# CELE_T23F11.6, Domain of unknown function DB domain-containing protein, Caenorhabditis elegans [Q7YWS5]

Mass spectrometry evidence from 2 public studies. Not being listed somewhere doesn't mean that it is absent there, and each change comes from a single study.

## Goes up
- day 15 vs day 1 of adulthood, wild type [whole adult C. elegans worms]: quantified only in WT day 15 (n=4)
- daf-2(e1370) vs wild type, both at day 15 of adulthood [whole adult C. elegans worms]: 1.7-fold (n=4)
- adult day 12 vs adult day 2, both control RNAi [whole adult Caenorhabditis elegans worms fed E. coli HT115]: quantified only in control day 12 (n=5)